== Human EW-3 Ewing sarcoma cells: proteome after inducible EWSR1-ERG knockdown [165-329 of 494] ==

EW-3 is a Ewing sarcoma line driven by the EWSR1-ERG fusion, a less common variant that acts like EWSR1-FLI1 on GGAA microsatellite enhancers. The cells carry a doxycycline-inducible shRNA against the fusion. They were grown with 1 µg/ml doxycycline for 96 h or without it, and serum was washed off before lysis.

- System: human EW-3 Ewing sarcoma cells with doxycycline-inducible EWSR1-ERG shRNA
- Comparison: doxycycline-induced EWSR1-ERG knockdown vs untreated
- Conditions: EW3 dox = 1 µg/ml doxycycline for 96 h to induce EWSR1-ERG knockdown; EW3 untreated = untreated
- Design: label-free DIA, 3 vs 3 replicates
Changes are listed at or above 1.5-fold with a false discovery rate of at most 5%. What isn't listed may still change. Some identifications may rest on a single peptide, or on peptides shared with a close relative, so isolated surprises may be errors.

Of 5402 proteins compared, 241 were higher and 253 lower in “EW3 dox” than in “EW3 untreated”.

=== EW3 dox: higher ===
- PLSCR3 – Phospholipid scramblase 3 [Q9NRY6]  2x, 3/3 agree
- SSBP3 – Single-stranded DNA-binding protein 3 [Q9BWW4]  2x, 3/3 agree
- PRND – Prion-like protein doppel [Q9UKY0]  2x, 3/3 agree
- MEF2D – Myocyte-specific enhancer factor 2D [Q14814]  2x, 3/3 agree
- GSN – Gelsolin [P06396]  2x, 3/3 agree
- MAP4K2 – Mitogen-activated protein kinase kinase kinase kinase 2 [Q12851]  2x, 3/3 agree
- FNBP1L – Formin-binding protein 1-like [Q5T0N5]  2x, 3/3 agree
- CALD1 – Caldesmon [Q05682]  1.9x, 3/3 agree
- ZYX – Zyxin [Q15942]  1.9x, 3/3 agree
- CNTNAP1 – Contactin-associated protein 1 [P78357]  1.9x, 3/3 agree
- ADAMTS4 – A disintegrin and metalloproteinase with thrombospondin motifs 4 [O75173]  1.9x, 3/3 agree
- MAP1LC3A – Microtubule-associated protein 1 light chain 3 alpha [Q9H492]  1.9x, 3/3 agree
- SCML2 – Sex comb on midleg-like protein 2 [Q9UQR0]  1.9x, 3/3 agree
- CRMP1 – Dihydropyrimidinase-related protein 1 [Q14194]  1.9x, 3/3 agree
- FLNB – Filamin-B [O75369]  1.9x, 3/3 agree
- SARM1 – NAD(+) hydrolase SARM1 [Q6SZW1]  1.9x, 3/3 agree
- RRM2B – Ribonucleoside-diphosphate reductase subunit M2 B [Q7LG56]  1.9x, 3/3 agree
- YPEL5 – Protein yippee-like 5 [P62699]  1.9x, 3/3 agree
- DHRS7 – Dehydrogenase/reductase SDR family member 7 [Q9Y394]  1.9x, 3/3 agree
- SVIL – Supervillin [O95425]  1.9x, 3/3 agree
- EPHX1 – Epoxide hydrolase 1 [P07099]  1.9x, 3/3 agree
- RNF170 – E3 ubiquitin-protein ligase RNF170 [Q96K19]  1.9x, 3/3 agree
- TSPO – Translocator protein [P30536]  1.9x, 3/3 agree
- FKBP14 – Peptidyl-prolyl cis-trans isomerase FKBP14 [Q9NWM8]  1.9x, 3/3 agree
- CAST – Calpastatin [P20810]  1.9x, 3/3 agree
- COG8 – Conserved oligomeric Golgi complex subunit 8 [Q96MW5]  1.9x, 3/3 agree
- RBMS1 – RNA-binding motif, single-stranded-interacting protein 1 [P29558]  1.8x, 3/3 agree
- CORO7 – Coronin-7 [P57737]  1.8x, 3/3 agree
- AUH – Methylglutaconyl-CoA hydratase, mitochondrial [Q13825]  1.8x, 3/3 agree
- CALCOCO1 – Calcium-binding and coiled-coil domain-containing protein 1 [Q9P1Z2]  1.8x, 3/3 agree
- NEXN – Nexilin [Q0ZGT2]  1.8x, 3/3 agree
- ACP2 – Lysosomal acid phosphatase [P11117]  1.8x, 3/3 agree
- TCEAL3 – Transcription elongation factor A protein-like 3 [Q969E4]  1.8x, 3/3 agree
- PPP1R18 – Phostensin [Q6NYC8]  1.8x, 3/3 agree
- TACC2 – Transforming acidic coiled-coil-containing protein 2 [O95359]  1.8x, 3/3 agree
- SHFL – Shiftless antiviral inhibitor of ribosomal frameshifting protein [Q9NUL5]  1.8x, 3/3 agree
- CRIP2 – Cysteine-rich protein 2 [P52943]  1.8x, 3/3 agree
- ATP6V0A1 – V-type proton ATPase 116 kDa subunit a 1 [Q93050]  1.8x, 3/3 agree
- ITM2A – Integral membrane protein 2A [O43736]  1.8x, 3/3 agree
- DGKA – Diacylglycerol kinase alpha [P23743]  1.8x, 3/3 agree
- SYNGR2 – Synaptogyrin-2 [O43760]  1.8x, 3/3 agree
- GYG2 – Glycogenin-2 [O15488]  1.8x, 3/3 agree
- NOTCH2 – Neurogenic locus notch homolog protein 2 [Q04721]  1.8x, 3/3 agree
- SLC12A6 – Solute carrier family 12 member 6 [Q9UHW9]  1.8x, 3/3 agree
- CYP51A1 – Lanosterol 14-alpha demethylase [Q16850]  1.8x, 3/3 agree
- RBM23 – Probable RNA-binding protein 23 [Q86U06]  1.8x, 3/3 agree
- VCL – Vinculin [P18206]  1.8x, 3/3 agree
- ABHD17B – Alpha/beta hydrolase domain-containing protein 17B [Q5VST6]  1.8x, 3/3 agree
- TMEM63B – Mechanosensitive cation channel TMEM63B [Q5T3F8]  1.8x, 3/3 agree
- ASPH – Aspartyl/asparaginyl beta-hydroxylase [Q12797]  1.8x, 3/3 agree
- USP54 – Ubiquitin carboxyl-terminal hydrolase 54 [Q70EL1]  1.8x, 3/3 agree
- PCBD1 – Pterin-4-alpha-carbinolamine dehydratase [P61457]  1.8x, 3/3 agree
- SLMAP – Sarcolemmal membrane-associated protein [Q14BN4]  1.8x, 3/3 agree
- ANXA5 – Annexin A5 [P08758]  1.8x, 3/3 agree
- TUBB2B – Tubulin beta-2B chain [Q9BVA1]  1.8x, 3/3 agree
- SLC25A24 – Mitochondrial adenyl nucleotide antiporter SLC25A24 [Q6NUK1]  1.8x, 3/3 agree
- PPP3CA – Protein phosphatase 3 catalytic subunit alpha [Q08209]  1.8x, 3/3 agree
- PBXIP1 – Pre-B-cell leukemia transcription factor-interacting protein 1 [Q96AQ6]  1.7x, 3/3 agree
- FSD1 – Fibronectin type III and SPRY domain-containing protein 1 [Q9BTV5]  1.7x, 3/3 agree
- SERPINH1 – Serpin H1 [P50454]  1.7x, 3/3 agree
- TAGLN3 – Transgelin-3 [Q9UI15]  1.7x, 3/3 agree
- PALM – Paralemmin-1 [O75781]  1.7x, 3/3 agree
- KMO – Kynurenine 3-monooxygenase [O15229]  1.7x, 3/3 agree
- PSTPIP1 – Proline-serine-threonine phosphatase-interacting protein 1 [O43586]  1.7x, 3/3 agree
- BPGM – Bisphosphoglycerate mutase [P07738]  1.7x, 3/3 agree
- MAN2A1 – Alpha-mannosidase 2 [Q16706]  1.7x, 3/3 agree
- CELF2 – CUGBP Elav-like family member 2 [O95319]  1.7x, 3/3 agree
- LYPLA2 – Acyl-protein thioesterase 2 [O95372]  1.7x, 3/3 agree
- CDC37L1 – Hsp90 co-chaperone Cdc37-like 1 [Q7L3B6]  1.7x, 3/3 agree
- MAPRE3 – Microtubule-associated protein RP/EB family member 3 [Q9UPY8]  1.7x, 3/3 agree
- PLD3 – 5'-3' exonuclease PLD3 [Q8IV08]  1.7x, 3/3 agree
- FMNL2 – Formin-like protein 2 [Q96PY5]  1.7x, 3/3 agree
- LIMCH1 – LIM and calponin homology domains-containing protein 1 [Q9UPQ0]  1.7x, 3/3 agree
- RAB3A – Ras-related protein Rab-3A [P20336]  1.7x, 3/3 agree
- CRABP1 – Cellular retinoic acid-binding protein 1 [P29762]  1.7x, 3/3 agree
- HSPA2 – Heat shock-related 70 kDa protein 2 [P54652]  1.7x, 3/3 agree
- PLBD2 – Putative phospholipase B-like 2 [Q8NHP8]  1.7x, 3/3 agree
- HAGH – Hydroxyacylglutathione hydrolase, mitochondrial [Q16775]  1.7x, 3/3 agree
- GDAP1 – Ganglioside-induced differentiation-associated protein 1 [Q8TB36]  1.7x, 3/3 agree
- TPP1 – Tripeptidyl-peptidase 1 [O14773]  1.6x, 3/3 agree
- RHOC – Rho-related GTP-binding protein RhoC [P08134]  1.6x, 3/3 agree
- HSPB1 – Heat shock protein beta-1 [P04792]  1.6x, 3/3 agree
- PARVA – Alpha-parvin [Q9NVD7]  1.6x, 3/3 agree

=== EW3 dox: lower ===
- FSCN1 – Fascin [Q16658]  1.9x, 3/3 agree
- ERLIN2 – Erlin-2 [O94905]  1.9x, 3/3 agree
- ASB6 – Ankyrin repeat and SOCS box protein 6 [Q9NWX5]  1.9x, 3/3 agree
- FBXO44 – F-box only protein 44 [Q9H4M3]  1.9x, 3/3 agree
- KIF2C – Kinesin-like protein KIF2C [Q99661]  1.9x, 3/3 agree
- DNAJC9 – DnaJ homolog subfamily C member 9 [Q8WXX5]  1.9x, 3/3 agree
- KNTC1 – Kinetochore-associated protein 1 [P50748]  1.9x, 3/3 agree
- BUB1B – Mitotic checkpoint serine/threonine-protein kinase BUB1 beta [O60566]  1.9x, 3/3 agree
- FDFT1 – Squalene synthase [P37268]  1.9x, 3/3 agree
- SLC29A1 – Equilibrative nucleoside transporter 1 [Q99808]  1.9x, 3/3 agree
- TMEM33 – Transmembrane protein 33 [P57088]  1.9x, 3/3 agree
- CGGBP1 – CGG triplet repeat-binding protein 1 [Q9UFW8]  1.9x, 3/3 agree
- WDR47 – WD repeat-containing protein 47 [O94967]  1.9x, 3/3 agree
- LRATD2 – Protein LRATD2 [Q96KN1]  1.9x, 3/3 agree
- CHAF1A – Chromatin assembly factor 1 subunit A [Q13111]  1.9x, 3/3 agree
- PTPRF – Receptor-type tyrosine-protein phosphatase F [P10586]  1.9x, 3/3 agree
- LTV1 – Protein LTV1 homolog [Q96GA3]  1.8x, 3/3 agree
- UBE2D3 – Ubiquitin-conjugating enzyme E2 D3 [P61077]  1.8x, 3/3 agree
- AASDHPPT – L-aminoadipate-semialdehyde dehydrogenase-phosphopantetheinyl transferase [Q9NRN7]  1.8x, 3/3 agree
- GINS4 – DNA replication complex GINS protein SLD5 [Q9BRT9]  1.8x, 3/3 agree
- DDX5 – Probable ATP-dependent RNA helicase DDX5 [P17844]  1.8x, 3/3 agree
- FAM234A – Protein FAM234A [Q9H0X4]  1.8x, 3/3 agree
- KIF11 – Kinesin-like protein KIF11 [P52732]  1.8x, 3/3 agree
- MCM7 – DNA replication licensing factor MCM7 [P33993]  1.8x, 3/3 agree
- FADS2 – Acyl-CoA 6-desaturase [O95864]  1.8x, 3/3 agree
- MRPL38 – Large ribosomal subunit protein mL38 [Q96DV4]  1.8x, 3/3 agree
- CDK1 – Cyclin-dependent kinase 1 [P06493]  1.8x, 3/3 agree
- HTATSF1 – 17S U2 SnRNP complex component HTATSF1 [O43719]  1.8x, 3/3 agree
- MCM5 – DNA replication licensing factor MCM5 [P33992]  1.8x, 3/3 agree
- MCM4 – DNA replication licensing factor MCM4 [P33991]  1.8x, 3/3 agree
- SART3 – Spliceosome associated factor 3, U4/U6 recycling protein [Q15020]  1.8x, 3/3 agree
- FANCI – Fanconi anemia group I protein [Q9NVI1]  1.8x, 3/3 agree
- DCTPP1 – dCTP pyrophosphatase 1 [Q9H773]  1.8x, 3/3 agree
- CHAF1B – Chromatin assembly factor 1 subunit B [Q13112]  1.8x, 3/3 agree
- MCM6 – DNA replication licensing factor MCM6 [Q14566]  1.7x, 3/3 agree
- ICMT – Protein-S-isoprenylcysteine O-methyltransferase [O60725]  1.7x, 3/3 agree
- NAA15 – N-alpha-acetyltransferase 15, NatA auxiliary subunit [Q9BXJ9]  1.7x, 3/3 agree
- NEO1 – Neogenin [Q92859]  1.7x, 3/3 agree
- DCAF6 – DDB1- and CUL4-associated factor 6 [Q58WW2]  1.7x, 3/3 agree
- MCM2 – DNA replication licensing factor MCM2 [P49736]  1.7x, 3/3 agree
- GXYLT1 – Glucoside xylosyltransferase 1 [Q4G148]  1.7x, 3/3 agree
- DUT – Deoxyuridine 5'-triphosphate nucleotidohydrolase, mitochondrial [P33316]  1.7x, 3/3 agree
- EFHD2 – EF-hand domain-containing protein D2 [Q96C19]  1.7x, 3/3 agree
- DDX18 – ATP-dependent RNA helicase DDX18 [Q9NVP1]  1.7x, 3/3 agree
- CBFB – Core-binding factor subunit beta [Q13951]  1.7x, 3/3 agree
- GADD45GIP1 – Large ribosomal subunit protein mL64 [Q8TAE8]  1.7x, 3/3 agree
- KIF4A – Chromosome-associated kinesin KIF4A [O95239]  1.7x, 3/3 agree
- CDC42BPB – Serine/threonine-protein kinase MRCK beta [Q9Y5S2]  1.7x, 3/3 agree
- TGFB1 – Transforming growth factor beta-1 proprotein [P01137]  1.7x, 3/3 agree
- WASHC3 – WASH complex subunit 3 [Q9Y3C0]  1.7x, 3/3 agree
- SAR1A – Small COPII coat GTPase SAR1A [Q9NR31]  1.7x, 3/3 agree
- UBE2T – Ubiquitin-conjugating enzyme E2 T [Q9NPD8]  1.7x, 3/3 agree
- NUDT16L1 – Tudor-interacting repair regulator protein [Q9BRJ7]  1.7x, 3/3 agree
- TRIP13 – Pachytene checkpoint protein 2 homolog [Q15645]  1.7x, 3/3 agree
- MCM3 – DNA replication licensing factor MCM3 [P25205]  1.7x, 3/3 agree
- RPRD1B – Regulation of nuclear pre-mRNA domain-containing protein 1B [Q9NQG5]  1.7x, 3/3 agree
- SIRPB1 – Signal-regulatory protein beta-1 [O00241]  1.7x, 3/3 agree
- TYSND1 – Peroxisomal leader peptide-processing protease [Q2T9J0]  1.7x, 3/3 agree
- SOAT1 – Sterol O-acyltransferase 1 [P35610]  1.7x, 3/3 agree
- KIF15 – Kinesin-like protein KIF15 [Q9NS87]  1.7x, 3/3 agree
- SLC1A5 – Neutral amino acid transporter B(0) [Q15758]  1.7x, 3/3 agree
- STAP2 – Signal-transducing adaptor protein 2 [Q9UGK3]  1.7x, 3/3 agree
- LRBA – Lipopolysaccharide-responsive and beige-like anchor protein [P50851]  1.7x, 3/3 agree
- NARS2 – Asparaginyl-tRNA synthetase [Q96I59]  1.7x, 3/3 agree
- PLXDC2 – Plexin domain-containing protein 2 [Q6UX71]  1.7x, 3/3 agree
- PAWR – PRKC apoptosis WT1 regulator protein [Q96IZ0]  1.7x, 3/3 agree
- MTHFD2 – Bifunctional methylenetetrahydrofolate dehydrogenase/cyclohydrolase, mitochondrial [P13995]  1.7x, 3/3 agree
- ADO – 2-aminoethanethiol dioxygenase [Q96SZ5]  1.7x, 3/3 agree
- DHCR7 – 7-dehydrocholesterol reductase [Q9UBM7]  1.7x, 3/3 agree
- CFDP1 – Craniofacial development protein 1 [Q9UEE9]  1.7x, 3/3 agree
- NAB2 – NGFI-A-binding protein 2 [Q15742]  1.7x, 3/3 agree
- RMND5A – E3 ubiquitin-protein transferase RMND5A [Q9H871]  1.7x, 3/3 agree
- MSH3 – DNA mismatch repair protein Msh3 [P20585]  1.7x, 3/3 agree
- DMAC1 – Distal membrane-arm assembly complex protein 1 [Q96GE9]  1.7x, 3/3 agree
- ABHD10 – Palmitoyl-protein thioesterase ABHD10, mitochondrial [Q9NUJ1]  1.7x, 3/3 agree
- SMC4 – Structural maintenance of chromosomes protein 4 [Q9NTJ3]  1.7x, 3/3 agree
- YAP1 – Transcriptional coactivator YAP1 [P46937]  1.7x, 3/3 agree
- WDHD1 – WD repeat and HMG-box DNA-binding protein 1 [O75717]  1.6x, 3/3 agree
- CHEK1 – Serine/threonine-protein kinase Chk1 [O14757]  1.6x, 3/3 agree
- LIFR – Leukemia inhibitory factor receptor [P42702]  1.6x, 3/3 agree
- CSNK2A2 – Casein kinase II subunit alpha' [P19784]  1.6x, 3/3 agree
- MRPL18 – Large ribosomal subunit protein uL18m [Q9H0U6]  1.6x, 3/3 agree